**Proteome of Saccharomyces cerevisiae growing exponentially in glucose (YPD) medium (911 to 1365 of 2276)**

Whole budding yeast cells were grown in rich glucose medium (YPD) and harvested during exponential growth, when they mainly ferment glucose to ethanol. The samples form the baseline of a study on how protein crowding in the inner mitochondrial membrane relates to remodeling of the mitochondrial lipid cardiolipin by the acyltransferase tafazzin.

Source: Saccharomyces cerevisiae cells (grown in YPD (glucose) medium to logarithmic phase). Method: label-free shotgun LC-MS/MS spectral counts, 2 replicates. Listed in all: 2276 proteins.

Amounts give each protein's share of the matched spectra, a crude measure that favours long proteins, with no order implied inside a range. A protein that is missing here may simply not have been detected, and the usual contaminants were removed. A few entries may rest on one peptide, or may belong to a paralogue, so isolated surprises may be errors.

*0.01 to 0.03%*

| gene | protein id | name |
| --- | --- | --- |
| ABF1 | P14164 | ARS-binding factor 1 |
| ACL4 | Q03771 | Assembly chaperone of RPL4 |
| ADE8 | P04161 | Phosphoribosylglycinamide formyltransferase |
| AFG1 | P32317 | Protein AFG1 |
| AFG2 | P32794 | ATPase family gene 2 protein |
| AIM17 | P23180 | Probable oxidoreductase AIM17 |
| AIM2 | P39721 | Protein AIM2 |
| AIM21 | P40563 | Altered inheritance of mitochondria protein 21 |
| AIM45 | Q12480 | Probable electron transfer flavoprotein subunit alpha, mitochondrial |
| AIM6 | B3LHB3 | Altered inheritance of mitochondria protein 6 |
| AKL1 | P38080 | Serine/threonine-protein kinase AKL1 |
| AKR1 | P39010 | Palmitoyltransferase AKR1 |
| APD1 | P38281 | Actin patches distal protein 1 |
| APL2 | P36000 | AP-1 complex subunit beta-1 |
| APL5 | Q08951 | AP-3 complex subunit delta |
| APM3 | P38153 | AP-3 complex subunit mu |
| APN1 | P22936 | Apurinic-apyrimidinic endonuclease 1 |
| ARC18 | Q05933 | Actin-related protein 2/3 complex subunit 3 |
| ARC19 | P33204 | Actin-related protein 2/3 complex subunit 4 |
| ARD1 | P07347 | N-terminal acetyltransferase A complex catalytic subunit ARD1 |
| ARL1 | P38116 | ADP-ribosylation factor-like protein 1 |
| ARO10 | Q06408 | Transaminated amino acid decarboxylase |
| ARP5 | P53946 | Actin-related protein 5 |
| ARP7 | Q12406 | Actin-related protein 7 |
| ARP9 | Q05123 | Actin-like protein ARP9 |
| ASF1 | P32447 | Histone chaperone ASF1 |
| ASP1 | P38986 | L-asparaginase 1 |
| ATP7 | P30902 | ATP synthase subunit d, mitochondrial |
| AVL9 | Q12500 | Late secretory pathway protein AVL9 |
| BDF1 | P35817 | Bromodomain-containing factor 1 |
| BDH1 | P39714 | (R,R)-butanediol dehydrogenase |
| BEM4 | P39011 | GTPase-GDP dissociation stimulator BEM4 |
| BFR2 | Q06631 | Protein BFR2 |
| BLM10 | P43583 | Proteasome activator BLM10 |
| BMS1 | Q08965 | Ribosome biogenesis protein BMS1 |
| BNA1 | P47096 | 3-hydroxyanthranilate 3,4-dioxygenase |
| BNA5 | Q05979 | Kynureninase |
| BRO1 | P48582 | Vacuolar-sorting protein BRO1 |
| BRX1 | Q08235 | Ribosome biogenesis protein BRX1 |
| BZZ1 | P38822 | Protein BZZ1 |
| CAB1 | Q04430 | Pantothenate kinase CAB1 |
| CAB3 | P36076 | Coenzyme A biosynthesis protein 3 |
| CAF16 | P43569 | CCR4-associated factor 16 |
| CAF20 | P12962 | Cap-associated protein CAF20 |
| CAP1 | P28495 | F-actin-capping protein subunit alpha |
| CAP2 | P13517 | F-actin-capping protein subunit beta |
| CCA1 | P21269 | CCA tRNA nucleotidyltransferase, mitochondrial |
| CDC42 | P19073 | Cell division control protein 42 |
| CDC73 | Q06697 | Cell division control protein 73 |
| CEX1 | Q12453 | Cytoplasmic export protein 1 |
| CHD1 | P32657 | Chromo domain-containing protein 1 |
| CLC1 | P17891 | Clathrin light chain |
| CMP2 | P14747 | Serine/threonine-protein phosphatase 2B catalytic subunit A2 |
| CNS1 | P33313 | Hsp70/Hsp90 co-chaperone CNS1 |
| COX2 | P00410 | Cytochrome c oxidase subunit 2 |
| COX4 | P04037 | Cytochrome c oxidase subunit 4, mitochondrial |
| COX6 | P00427 | Cytochrome c oxidase subunit 6, mitochondrial |
| CPR3 | P25719 | Peptidyl-prolyl cis-trans isomerase C, mitochondrial |
| CTR86 | P25355 | Ataxin-10 homolog |
| CTT1 | P06115 | Catalase T |
| CUE5 | Q08412 | Ubiquitin-binding protein CUE5 |
| CYM1 | P32898 | Presequence protease, mitochondrial |
| CYT1 | P07143 | Cytochrome c1, heme protein, mitochondrial |
| DBP10 | A6ZXU0 | ATP-dependent RNA helicase DBP10 |
| DBP4 | A6ZPU3 | ATP-dependent RNA helicase DBP4 |
| DBP6 | P53734 | ATP-dependent RNA helicase DBP6 |
| DBP7 | P36120 | ATP-dependent RNA helicase DBP7 |
| DBP8 | A6ZT77 | ATP-dependent RNA helicase DBP8 |
| DCP2 | P53550 | m7GpppN-mRNA hydrolase |
| DCS2 | Q12123 | Inactive diphosphatase DCS2 |
| DIM1 | P41819 | Dimethyladenosine transferase |
| DIP2 | Q12220 | U3 small nucleolar RNA-associated protein 12 |
| DIS3 | Q08162 | Exosome complex exonuclease DIS3 |
| DLD2 | P46681 | D-2-hydroxyglutarate--pyruvate transhydrogenase DLD2 |
| DOA1 | P36037 | Protein DOA1 |
| DPH2 | P32461 | 2-(3-amino-3-carboxypropyl)histidine synthase subunit 2 |
| DRE2 | C7GX69 | Fe-S cluster assembly protein DRE2 |
| DRS1 | A7A0P8 | ATP-dependent RNA helicase DRS1 |
| DSL1 | P53847 | Protein transport protein DSL1 |
| DUG2 | P38149 | Probable di- and tripeptidase DUG2 |
| DUR1,2 | P32528 | Urea amidolyase |
| DUS3 | A7A1S5 | tRNA-dihydrouridine(47) synthase [NAD(P)(+)] |
| EAP1 | P36041 | Protein EAP1 |
| ECM14 | P38836 | Inactive metallocarboxypeptidase ECM14 |
| ECM16 | Q04217 | Probable ATP-dependent RNA helicase DHR1 |
| ECM33 | C7GQJ1 | Cell wall protein ECM33 |
| EFM5 | P53200 | Protein-lysine N-methyltransferase EFM5 |
| ELP2 | P42935 | Elongator complex protein 2 |
| ELP3 | Q02908 | Elongator complex protein 3 |
| EMC2 | P47133 | ER membrane protein complex subunit 2 |
| EMG1 | Q06287 | Ribosomal RNA small subunit methyltransferase NEP1 |
| EMP24 | P32803 | Endosomal protein P24B |
| EMP47 | P43555 | Protein EMP47 |
| ENT2 | Q05785 | Epsin-2 |
| EPS1 | P40557 | ER-retained PMA1-suppressing protein 1 |
| ERG26 | P53199 | Sterol-4-alpha-carboxylate 3-dehydrogenase ERG26, decarboxylating |
| ERG3 | P32353 | Delta(7)-sterol 5(6)-desaturase ERG3 |
| ERG7 | P38604 | Lanosterol synthase ERG7 |
| ERG8 | P24521 | Phosphomevalonate kinase |
| ERR1/ERR2/ERR3 | P0CX10 | Enolase-related protein 1 |
| ERV25 | P54837 | Endoplasmic reticulum vesicle protein 25 |
| ERV41 | Q04651 | ER-derived vesicles protein ERV41 |
| ERV46 | P39727 | ER-derived vesicles protein ERV46 |
| EXO84 | P38261 | Exocyst complex component EXO84 |
| FAT1 | P38225 | Very long-chain fatty acid transport protein |
| FET3 | P38993 | Iron transport multicopper oxidase FET3 |
| FMP41 | P53889 | Oxaloacetate tautomerase FMP41, mitochondrial |
| FMP52 | P40008 | Protein FMP52, mitochondrial |
| FPR4 | Q06205 | FK506-binding protein 4 |
| FSF1 | Q12029 | Sideroflexin FSF1 |
| GAR1 | P28007 | H/ACA ribonucleoprotein complex subunit GAR1 |
| GAS3 | Q03655 | Probable 1,3-beta-glucanosyltransferase GAS3 |
| GAS5 | Q08193 | 1,3-beta-glucanosyltransferase GAS5 |
| GBP2 | P25555 | Serine/arginine (SR)-type shuttling mRNA binding protein GBP2 |
| GCD1 | P09032 | Translation initiation factor eIF2B subunit gamma |
| GCD10 | P41814 | tRNA (adenine(58)-N(1))-methyltransferase non-catalytic subunit TRM6 |
| GCD2 | P12754 | Translation initiation factor eIF2B subunit delta |
| GCD7 | P32502 | Translation initiation factor eIF2B subunit beta |
| GCV3 | P39726 | Glycine cleavage system H protein, mitochondrial |
| GDB1 | Q06625 | Glycogen debranching enzyme |
| GET1 | B3LIN5 | Golgi to ER traffic protein 1 |
| GIN4 | Q12263 | Serine/threonine-protein kinase GIN4 |
| GLO1 | P50107 | Glyoxalase I |
| GLO2 | Q05584 | Hydroxyacylglutathione hydrolase, cytoplasmic isozyme |
| GLO3 | P38682 | ADP-ribosylation factor GTPase-activating protein GLO3 |
| GOR1 | P53839 | Glyoxylate reductase 1 |
| GPA1 | P08539 | Guanine nucleotide-binding protein alpha-1 subunit |
| GPI17 | Q04080 | GPI transamidase component GPI17 |
| GPX2 | P38143 | Glutathione peroxidase-like peroxiredoxin 2 |
| GRX3 | Q03835 | Monothiol glutaredoxin-3 |
| GSH1 | P32477 | Glutamate--cysteine ligase |
| GTS1 | P40956 | Protein GTS1 |
| GUT2 | P32191 | Glycerol-3-phosphate dehydrogenase, mitochondrial |
| HAM1 | P47119 | Inosine triphosphate pyrophosphatase |
| HCH1 | P53834 | Hsp90 co-chaperone HCH1 |
| HEL2 | Q05580 | E3 ubiquitin-protein ligase HEL2 |
| HEM12 | P32347 | Uroporphyrinogen decarboxylase |
| HEM3 | P28789 | Porphobilinogen deaminase |
| HHO1 | P53551 | Histone H1 |
| HMF1 | P40037 | Protein HMF1 |
| HMG1 | P12683 | 3-hydroxy-3-methylglutaryl-coenzyme A reductase 1 |
| HMO1 | Q03973 | High mobility group protein 1 |
| HOC1 | P47124 | Putative glycosyltransferase HOC1 |
| HRR25 | P29295 | Casein kinase I homolog HRR25 |
| HSP10 | P38910 | 10 kDa heat shock protein, mitochondrial |
| HXT6 | P39003 | High-affinity hexose transporter HXT6 |
| IMD2 | P38697 | Inosine-5'-monophosphate dehydrogenase 2 |
| IMH1 | Q06704 | Golgin IMH1 |
| IMP4 | P53941 | U3 small nucleolar ribonucleoprotein protein IMP4 |
| INP53 | Q12271 | Polyphosphatidylinositol phosphatase INP53 |
| IPI3 | A6ZRQ4 | Pre-rRNA-processing protein IPI3 |
| IRC24 | P40580 | Benzil reductase ((S)-benzoin forming) IRC24 |
| IST2 | P38250 | Increased sodium tolerance protein 2 |
| ISW1 | P38144 | ISWI chromatin-remodeling complex ATPase ISW1 |
| JIP5 | Q06214 | WD repeat-containing protein JIP5 |
| KAP120 | Q02932 | Importin beta-like protein KAP120 |
| KEL1 | P38853 | Kelch repeat-containing protein 1 |
| KEL3 | Q08979 | Kelch repeat-containing protein 3 |
| KEX1 | P09620 | Pheromone-processing carboxypeptidase KEX1 |
| KRE6 | P32486 | Beta-glucan synthesis-associated protein KRE6 |
| KRR1 | B3LU25 | KRR1 small subunit processome component |
| KTR4 | P38131 | Probable mannosyltransferase KTR4 |
| LCB2 | P40970 | Serine palmitoyltransferase 2 |
| LCB4 | Q12246 | Sphingoid long chain base kinase 4 |
| LCP5 | P40079 | U3 small nucleolar ribonucleoprotein protein LCP5 |
| LEO1 | P38439 | RNA polymerase-associated protein LEO1 |
| LSB3 | A7A261 | LAS seventeen-binding protein 3 |
| LSB5 | P25369 | LAS seventeen-binding protein 5 |
| LSM12 | P38828 | Protein LSM12 |
| MAK16 | P10962 | Protein MAK16 |
| MAS1 | P10507 | Mitochondrial-processing peptidase subunit beta |
| MAS2 | P11914 | Mitochondrial-processing peptidase subunit alpha |
| MCA1 | A6ZP43 | Metacaspase-1 |
| MCM2 | P29469 | DNA replication licensing factor MCM2 |
| MCM5 | P29496 | Minichromosome maintenance protein 5 |
| MCX1 | P38323 | ATP-dependent clpX-like chaperone, mitochondrial |
| MDM20 | Q12387 | N-terminal acetyltransferase B complex subunit MDM20 |
| MET12 | P46151 | Methylenetetrahydrofolate reductase 1 |
| MET13 | P53128 | Methylenetetrahydrofolate reductase 2 |
| MET18 | P40469 | DNA repair/transcription protein MET18/MMS19 |
| MET7 | B3LJR0 | Folylpolyglutamate synthase |
| MEU1 | Q07938 | S-methyl-5'-thioadenosine phosphorylase |
| MEX67 | Q99257 | mRNA export factor MEX67 |
| MHP1 | P43638 | MAP-homologous protein 1 |
| MIA40 | P36046 | Mitochondrial intermembrane space import and assembly protein 40 |
| MKT1 | P40850 | Post-transcriptional regulator MKT1 |
| MLP1 | Q02455 | Protein MLP1 |
| MNN1 | P39106 | Alpha-1,3-mannosyltransferase MNN1 |
| MNN9 | P39107 | Mannan polymerase complexes subunit MNN9 |
| MON2 | P48563 | Protein MON2 |
| MOT1 | P32333 | TATA-binding protein-associated factor MOT1 |
| MRD1 | Q06106 | Multiple RNA-binding domain-containing protein 1 |
| MRN1 | Q08925 | RNA-binding protein MRN1 |
| MRP4 | P32902 | Small ribosomal subunit protein uS2m |
| MSC6 | Q08818 | Meiotic sister-chromatid recombination protein 6, mitochondrial |
| MSH2 | P25847 | DNA mismatch repair protein MSH2 |
| MSN5 | P52918 | Protein MSN5 |
| MSS51 | P32335 | Protein MSS51, mitochondrial |
| MTR10 | Q99189 | mRNA transport regulator MTR10 |
| MVP1 | P40959 | Sorting nexin MVP1 |
| NAM7 | P30771 | ATP-dependent helicase NAM7 |
| NAS6 | P50086 | Probable 26S proteasome regulatory subunit p28 |
| NCE102 | Q12207 | Non-classical export protein 2 |
| NET1 | P47035 | Nucleolar protein NET1 |
| NFU1 | P32860 | NifU-like protein, mitochondrial |
| NHP2 | P32495 | H/ACA ribonucleoprotein complex subunit NHP2 |
| NIC96 | P34077 | Nucleoporin NIC96 |
| NIP7 | Q08962 | 60S ribosome subunit biogenesis protein NIP7 |
| NIT3 | P49954 | Omega-amidase NIT3 |
| NMD5 | P46970 | Nonsense-mediated mRNA decay protein 5 |
| NNR1 | P40165 | NAD(P)H-hydrate epimerase |
| NNR2 | P36059 | ATP-dependent (S)-NAD(P)H-hydrate dehydratase |
| NNT1 | Q05874 | Protein N-terminal and lysine N-methyltransferase EFM7 |
| NOC3 | Q07896 | Nucleolar complex-associated protein 3 |
| NOC4 | Q06512 | Nucleolar complex protein 4 |
| NOP16 | P40007 | Nucleolar protein 16 |
| NOP6 | Q07623 | Nucleolar protein 6 |
| NOP9 | B3LQ92 | Nucleolar protein 9 |
| NOT5 | Q12514 | General negative regulator of transcription subunit 5 |
| NPL6 | P32832 | Chromatin structure-remodeling complex subunit RSC7 |
| NQM1 | P53228 | Transaldolase NQM1 |
| NRD1 | P53617 | Protein NRD1 |
| NSA1 | P53136 | Ribosome biogenesis protein NSA1 |
| NSA2 | A6ZR80 | Ribosome biogenesis protein NSA2 |
| NTE1 | Q04958 | Lysophospholipase NTE1 |
| NTF2 | P33331 | Nuclear transport factor 2 |
| NUP120 | P35729 | Nucleoporin NUP120 |
| NUP157 | P40064 | Nucleoporin NUP157 |
| NUP170 | P38181 | Nucleoporin NUP170 |
| NUP57 | P48837 | Nucleoporin NUP57 |
| NUP60 | P39705 | Nucleoporin NUP60 |
| NUP82 | P40368 | Nucleoporin NUP82 |
| NUP84 | P52891 | Nucleoporin NUP84 |
| NUP85 | P46673 | Nucleoporin NUP85 |
| OAC1 | P32332 | Mitochondrial oxaloacetate transport protein |
| ODC2 | Q99297 | Mitochondrial 2-oxodicarboxylate carrier 2 |
| OLE1 | P21147 | Acyl-CoA desaturase 1 |
| OSH2 | Q12451 | Oxysterol-binding protein homolog 2 |
| OSH6 | Q02201 | Oxysterol-binding protein homolog 6 |
| OST3 | P48439 | Dolichyl-diphosphooligosaccharide--protein glycosyltransferase subunit 3 |
| PAN6 | P40459 | Pantoate--beta-alanine ligase |
| PAP1 | P29468 | Poly(A) polymerase |
| PBR1 | P53878 | Uncharacterized oxidoreductase YNL181W |
| PBY1 | P38254 | Probable tubulin--tyrosine ligase PBY1 |
| PCT1 | P13259 | Choline-phosphate cytidylyltransferase |
| PEX25 | Q02969 | Peroxisomal membrane protein PEX25 |
| PHO85 | P17157 | Cyclin-dependent protein kinase PHO85 |
| PIS1 | P06197 | CDP-diacylglycerol--inositol 3-phosphatidyltransferase |
| PMR1 | P13586 | Calcium-transporting ATPase 1 |
| PMU1 | P36069 | Probable phosphoglycerate mutase PMU1 |
| PNO1 | Q99216 | Pre-rRNA-processing protein PNO1 |
| PNP1 | Q05788 | Purine nucleoside phosphorylase |
| POM152 | P39685 | Nucleoporin POM152 |
| PPH21 | P23594 | Serine/threonine-protein phosphatase PP2A-1 catalytic subunit |
| PRB1 | P09232 | Cerevisin |
| PRE2 | P30656 | Proteasome subunit beta type-5 |
| PRE3 | P38624 | Proteasome subunit beta type-1 |
| PRM15 | Q03262 | Phosphoribomutase |
| PRP19 | P32523 | Pre-mRNA-processing factor 19 |
| PRX1 | P34227 | Peroxiredoxin PRX1, mitochondrial |
| PSG1 | P36081 | PMA1 stabilization in the Golgi protein 1 |
| PSP2 | P50109 | Protein PSP2 |
| PTC3 | P34221 | Protein phosphatase 2C homolog 3 |
| PTC7 | P38797 | Protein phosphatase 2C homolog 7, mitochondrial |
| PTK2 | P47116 | Serine/threonine-protein kinase PTK2/STK2 |
| PUF3 | Q07807 | mRNA-binding protein PUF3 |
| PUP3 | P25451 | Proteasome subunit beta type-3 |
| PUS4 | P48567 | tRNA pseudouridine synthase 4 |
| PWP2 | P25635 | Periodic tryptophan protein 2 |
| PYC1 | P11154 | Pyruvate carboxylase 1 |
| PYK2 | P52489 | Pyruvate kinase 2 |
| RAD27 | C7GVJ8 | Flap endonuclease 1 |
| RAI1 | P53063 | Decapping nuclease RAI1 |
| RAT1 | Q02792 | 5'-3' exoribonuclease 2 |
| RBG2 | P53295 | Ribosome-interacting GTPase 2 |
| RCL1 | Q08096 | rRNA processing protein RCL1 |
| RDL1 | Q12305 | Thiosulfate:glutathione sulfurtransferase |
| REE1 | P40893 | Regulation of enolase protein 1 |
| REP1 | P03871 | Partitioning protein REP1 |
| REP2 | P03872 | Partitioning protein REP2 |
| RET3 | P53600 | Coatomer subunit zeta |
| RFA2 | P26754 | Replication factor A protein 2 |
| RFC1 | P38630 | Replication factor C subunit 1 |
| RFC2 | P40348 | Replication factor C subunit 2 |
| RFC3 | P38629 | Replication factor C subunit 3 |
| RGD2 | P43556 | Rho-GTPase-activating protein RGD2 |
| RHO1 | P06780 | GTP-binding protein RHO1 |
| RHO3 | Q00245 | GTP-binding protein RHO3 |
| RIB3 | Q99258 | 3,4-dihydroxy-2-butanone 4-phosphate synthase |
| RIM1 | P32445 | Single-stranded DNA-binding protein RIM1, mitochondrial |
| RIO1 | Q12196 | Serine/threonine-protein kinase RIO1 |
| RIP1 | P08067 | Cytochrome b-c1 complex subunit Rieske, mitochondrial |
| RKR1 | Q04781 | E3 ubiquitin-protein ligase listerin |
| RNA14 | P25298 | mRNA 3'-end-processing protein RNA14 |
| RNH70 | P53331 | RNA exonuclease 1 |
| ROK1 | P45818 | ATP-dependent RNA helicase ROK1 |
| ROT2 | P38138 | Glucosidase 2 subunit alpha |
| RPA43 | P46669 | DNA-directed RNA polymerase I subunit RPA43 |
| RPB11 | P38902 | DNA-directed RNA polymerase II subunit RPB11 |
| RPB5 | P20434 | DNA-directed RNA polymerases I, II, and III subunit RPABC1 |
| RPC82 | P32349 | DNA-directed RNA polymerase III subunit RPC3 |
| RPD3 | P32561 | Histone deacetylase RPD3 |
| RPF1 | P38805 | Ribosome production factor 1 |
| RPL34B/RPL34A | P40525 | Large ribosomal subunit protein eL34B |
| RPL37B | P51402 | Large ribosomal subunit protein eL37B |
| RPL39 | P04650 | Large ribosomal subunit protein eL39 |
| RPL42A/RPL42B | P0CX27 | Large ribosomal subunit protein eL42A |
| RPO31 | P04051 | DNA-directed RNA polymerase III subunit RPC1 |
| RPP1A | P05318 | Large ribosomal subunit protein P1A |
| RPP2A | P05319 | Large ribosomal subunit protein P2A |
| RPP2B | P02400 | Large ribosomal subunit protein P2B |
| RPS29A | P41057 | Small ribosomal subunit protein uS14A |
| RQC1 | Q05468 | Ribosome quality control complex subunit 1 |
| RRP4 | P38792 | Exosome complex component RRP4 |
| RRP45 | Q05636 | Exosome complex component RRP45 |
| RRP6 | Q12149 | Exosome complex exonuclease RRP6 |
| RRP9 | Q06506 | Ribosomal RNA-processing protein 9 |
| RSC6 | P25632 | Chromatin structure-remodeling complex protein RSC6 |
| RTC3 | P38804 | Restriction of telomere capping protein 3 |
| RTG2 | P32608 | Retrograde regulation protein 2 |
| RTS1 | P38903 | Serine/threonine-protein phosphatase 2A 56 kDa regulatory subunit delta isoform |
| RTT106 | P40161 | Histone chaperone RTT106 |
| RVS161 | P25343 | Reduced viability upon starvation protein 161 |
| SAP155 | P43612 | SIT4-associating protein SAP155 |
| SAP185 | P40856 | SIT4-associating protein SAP185 |
| SCH9 | P11792 | Serine/threonine-protein kinase SCH9 |
| SCJ1 | P25303 | DnaJ-related protein SCJ1 |
| SCS7 | Q03529 | Ceramide very long chain fatty acid hydroxylase SCS7 |
| SCW4 | P53334 | Probable family 17 glucosidase SCW4 |
| SDA1 | P53313 | Protein SDA1 |
| SDH2 | P21801 | Succinate dehydrogenase [ubiquinone] iron-sulfur subunit, mitochondrial |
| SDS22 | P36047 | Protein phosphatase 1 regulatory subunit SDS22 |
| SDS23 | P53172 | Protein SDS23 |
| SDS24 | P38314 | Protein SDS24 |
| SEC1 | P30619 | Protein transport protein SEC1 |
| SEC62 | P21825 | Translocation protein SEC62 |
| SEC72 | P39742 | Translocation protein SEC72 |
| SEH1 | P53011 | Nucleoporin SEH1 |
| SER33 | P40510 | D-3-phosphoglycerate dehydrogenase 2 |
| SET2 | P46995 | Histone-lysine N-methyltransferase, H3 lysine-36 specific |
| SFA1 | P32771 | S-(hydroxymethyl)glutathione dehydrogenase |
| SFH5 | P47008 | Phosphatidylinositol transfer protein SFH5 |
| SHE2 | P36068 | SWI5-dependent HO expression protein 2 |
| SHS1 | Q07657 | Seventh homolog of septin 1 |
| SIN3 | P22579 | Transcriptional regulatory protein SIN3 |
| SIP5 | P40210 | Protein SIP5 |
| SKI2 | P35207 | Antiviral helicase SKI2 |
| SKI8 | Q02793 | Antiviral protein SKI8 |
| SKP1 | P52286 | Suppressor of kinetochore protein 1 |
| SLC1 | P33333 | 1-acyl-sn-glycerol-3-phosphate acyltransferase |
| SLM1 | P40485 | Phosphatidylinositol 4,5-bisphosphate-binding protein SLM1 |
| SMY2 | P32909 | Protein SMY2 |
| SNF4 | P12904 | 5'-AMP-activated protein kinase subunit gamma |
| SOF1 | P33750 | Protein SOF1 |
| SOL2 | P37262 | 6-phosphogluconolactonase-like protein 2 |
| SOP4 | P39543 | Protein SOP4 |
| SPB1 | P25582 | 27S pre-rRNA (guanosine(2922)-2'-O)-methyltransferase |
| SPB4 | P25808 | ATP-dependent rRNA helicase SPB4 |
| SPC3 | Q12133 | Signal peptidase complex subunit 3 |
| SPE2 | P21182 | S-adenosylmethionine decarboxylase proenzyme |
| SPT15 | P13393 | TATA-box-binding protein |
| SQT1 | P35184 | Ribosome assembly protein SQT1 |
| SRP40 | P32583 | Suppressor protein SRP40 |
| SSH1 | P38353 | Sec sixty-one protein homolog |
| STH1 | P32597 | Nuclear protein STH1/NPS1 |
| STT4 | P37297 | Phosphatidylinositol 4-kinase STT4 |
| SUB1 | P54000 | RNA polymerase II transcriptional coactivator SUB1 |
| SUI1 | P32911 | Eukaryotic translation initiation factor eIF-1 |
| SWH1 | P35845 | Oxysterol-binding protein homolog 1 |
| SWP1 | Q02795 | Dolichyl-diphosphooligosaccharide--protein glycosyltransferase subunit SWP1 |
| TAF5 | P38129 | SAGA complex/transcription factor TFIID complex subunit TAF5 |
| TAF6 | P53040 | SAGA complex/transcription factor TFIID complex subunit TAF6 |
| TCB2 | P48231 | Tricalbin-2 |
| TCD2 | P36101 | tRNA threonylcarbamoyladenosine dehydratase 2 |
| TDA10 | P42938 | Probable ATP-dependent kinase TDA10 |
| TDA3 | P38758 | Putative oxidoreductase TDA3 |
| TFB1 | P32776 | General transcription and DNA repair factor IIH subunit TFB1 |
| TFG1 | P41895 | Transcription initiation factor IIF subunit alpha |
| TFS1 | P14306 | Carboxypeptidase Y inhibitor |
| TIF11 | P38912 | Eukaryotic translation initiation factor 1A |
| TIM23 | P32897 | Mitochondrial import inner membrane translocase subunit TIM23 |
| TMA20 | P89886 | Translation machinery-associated protein 20 |
| TMA22 | A6ZPY2 | Translation machinery-associated protein 22 |
| TMA46 | Q12000 | Translation machinery-associated protein 46 |
| TMA64 | Q04600 | Translation machinery-associated protein 64 |
| TOH1 | P46992 | Probable circularly permuted 1,3-beta-glucanase YJL171C |
| TOM20 | P35180 | Mitochondrial import receptor subunit TOM20 |
| TOM22 | P49334 | Mitochondrial import receptor subunit TOM22 |
| TRL1 | P09880 | tRNA ligase |
| TRM11 | Q12463 | tRNA (guanine(10)-N(2))-methyltransferase |
| TRM2 | P33753 | tRNA (uracil(54)-C(5))-methyltransferase |
| TRM3 | Q07527 | tRNA (guanosine(18)-2'-O)-methyltransferase |
| TRM5 | P38793 | tRNA (guanine(37)-N(1))-methyltransferase |
| TRM732 | Q03496 | tRNA (32-2'-O)-methyltransferase regulator TRM732 |
| TRM8 | Q12009 | tRNA (guanine-N(7)-)-methyltransferase |
| TRP4 | P07285 | Anthranilate phosphoribosyltransferase |
| TRX2 | P22803 | Thioredoxin-2 |
| TWF1 | P53250 | Twinfilin-1 |
| TYR1 | P20049 | Prephenate dehydrogenase [NADP(+)] |
| UBA2 | P52488 | Ubiquitin-activating enzyme E1-like |
| UBC1 | P21734 | Ubiquitin-conjugating enzyme E2 1 |
| UBP1 | P25037 | Ubiquitin carboxyl-terminal hydrolase 1 |
| UBX7 | P38349 | UBX domain-containing protein 7 |
| UFD1 | P53044 | Ubiquitin fusion degradation protein 1 |
| UFD2 | P54860 | E4 ubiquitin-protein ligase UFD2 |
| URA8 | P38627 | CTP synthase 2 |
| UTP21 | Q06078 | U3 small nucleolar RNA-associated protein 21 |
| UTP6 | Q02354 | U3 small nucleolar RNA-associated protein 6 |
| UTP7 | P40055 | U3 small nucleolar RNA-associated protein 7 |
| VAN1 | P23642 | Mannan polymerase I complex VAN1 subunit |
| VMA10 | P48836 | V-type proton ATPase subunit G |
| VPS35 | P34110 | Vacuolar protein sorting-associated protein 35 |
| VPS45 | P38932 | Vacuolar protein sorting-associated protein 45 |
| WHI2 | P12611 | Growth regulation protein |
| YBR053C | P38235 | Uncharacterized protein YBR053C |
| YBT1 | P32386 | ATP-dependent bile acid permease |
| YCK1 | P23291 | Casein kinase I homolog 1 |
| YDL086W | Q07505 | Putative carboxymethylenebutenolidase |
| YGL039W | P53183 | Putative uncharacterized oxidoreductase YGL039W |
| YGP1 | P38616 | Protein YGP1 |
| YGR012W | CYSKL_YEAST | Putative cysteine synthase |
| YGR111W | P53265 | Uncharacterized protein YGR111W |
| YHM2 | Q04013 | Citrate/oxoglutarate carrier protein |
| YHR112C | P38716 | Uncharacterized trans-sulfuration enzyme YHR112C |
| YIL108W | P40483 | Putative zinc metalloproteinase YIL108W |
| YIP3 | P53633 | Prenylated Rab acceptor 1 |
| YJL055W | P47044 | LOG family protein YJL055W |
| YJL068C | P40363 | S-formylglutathione hydrolase |
| YJR085C | P47131 | TMEM14 protein homolog YJR085C |
| YJR142W | P47173 | Uncharacterized protein YJR142W |
| YJU3 | P28321 | Monoglyceride lipase |
| YKL033W-A | Q86ZR7 | Probable pseudouridine-5'-phosphatase YKL033W-A |
| YLR179C | Q06252 | Uncharacterized protein YLR179C |
| YLR257W | Q06146 | Uncharacterized protein YLR257W |
| YLR287C | Q05881 | Uncharacterized protein YLR287C |
| YLR413W | Q06689 | Cell membrane protein YLR413W |
| YMC1 | P32331 | Mitochondrial glycine transporter YMC1 |
| YME1 | P32795 | Mitochondrial inner membrane i-AAA protease supercomplex subunit YME1 |
| YML079W | Q03629 | Uncharacterized protein YML079W |
| YML6 | P51998 | Large ribosomal subunit protein uL4m |
| YMR090W | Q04304 | UPF0659 protein YMR090W |
| YMR130W | Q04223 | Uncharacterized protein YMR130W |
| YMR178W | Q03219 | Uncharacterized protein YMR178W |
| YNL108C | P53929 | Uncharacterized protein YNL108C |
| YOP1 | Q12402 | Protein YOP1 |
| YOR283W | Q12040 | Broad-specificity phosphatase YOR283W |
| YPP1 | P46951 | Cargo-transport protein YPP1 |
| YPR089W | O13585 | Dilute domain-containing protein YPR089W |
| YPR148C | Q06523 | Uncharacterized protein YPR148C |
| YPT52 | P36018 | GTP-binding protein YPT52 |
| YPT7 | P32939 | Ypt/Rab-type GTPase YPT7 |
| YSA1 | Q01976 | ADP-ribose pyrophosphatase |
| YTA12 | P40341 | Mitochondrial inner membrane m-AAA protease component YTA12 |
| ZEO1 | Q08245 | Protein ZEO1 |
| ZTA1 | P38230 | Probable quinone oxidoreductase |